== rnd (Ribonuclease D) in Escherichia coli ==

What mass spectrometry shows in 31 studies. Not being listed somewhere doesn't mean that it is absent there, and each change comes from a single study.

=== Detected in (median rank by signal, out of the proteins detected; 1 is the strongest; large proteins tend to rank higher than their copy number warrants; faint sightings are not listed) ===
cultured cells (Escherichia coli with Escherichia virus T7): no. 720 of 2700 (1 study)
biofilm: no. 1000 of 2400 (1 study)
cultured cells: no. 1200 of 2100 (19 studies, middle half 920 to 1300)
cultured cells (Escherichia coli with Escherichia phage hildybeyeler): no. 1600 of 2400 (1 study)

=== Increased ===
periplasmic hGH production (Hbp signal peptide) vs empty vector [Escherichia coli W3110 Δrha cells carrying a rhamnose-inducible expression vector, grown in LB]: quantified only in Hbp-hGH (n=3)
rpoB H526Y mutant vs wild type [Escherichia coli MG1655 cultures grown to mid-log phase]: 1.7x (n=3)
nitroxoline-resistant mutant M1 vs wild type [Escherichia coli ATCC 25922 grown to early stationary phase in Mueller-Hinton broth]: 1.5x (n=4)
nitroxoline-resistant mutant M10 vs wild type [Escherichia coli ATCC 25922 grown to early stationary phase in Mueller-Hinton broth]: 2x (n=4)
corramycin (0.125x MIC) vs DMSO [Escherichia coli ATCC 25922 cells grown in LB to early stationary phase]: 1.6x (n=4)
glucose plus casamino acids vs glucose only, strain LY177 [Escherichia coli cells grown in M9 minimal medium]: 1.6x (n=3)

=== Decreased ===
valine added vs no addition, editing-deficient IleRS [Escherichia coli K-12 cells]: 1.7x (n=4)
norvaline added vs no addition, editing-deficient IleRS [Escherichia coli K-12 cells]: 1.6x (n=4)
human serum vs RPMI medium, 2 h [Escherichia coli clinical strain B36 cells]: 2.9x (n=6)
exponential phase vs lag phase [Escherichia coli K-12 DH5α cells grown in M9LB medium]: 1.4x (n=3)
early stationary phase vs exponential phase [Escherichia coli K-12 DH5α cells grown in M9LB medium]: 1.3x (n=3)
exponential phase vs lag phase [OOPS interphase (protein-RNA adducts) from UV-cross-linked Escherichia coli K-12 DH5α cells grown in M9LB medium]: 1.4x (n=3)
5x rnpA49 amplification vs rnpA49 parent, both at 30 C [Escherichia coli K-12 MG1655 cultures]: 1.4x (n=2)
stationary phase (22 h) vs exponential phase (3 h) [Escherichia coli BLR(DE3) cells grown in Luria Bertani broth]: 3.3x (n=5)
tsp deletion vs wild type [Escherichia coli K-12 MG1655 cells in late stationary phase LB culture]: 1.6x (n=3)

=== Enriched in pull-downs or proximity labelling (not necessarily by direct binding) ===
Resc4 pull-down vs column without bait [soluble lysate of Escherichia coli on Ni-NTA columns]: quantified only in Resc4 bait (n=2)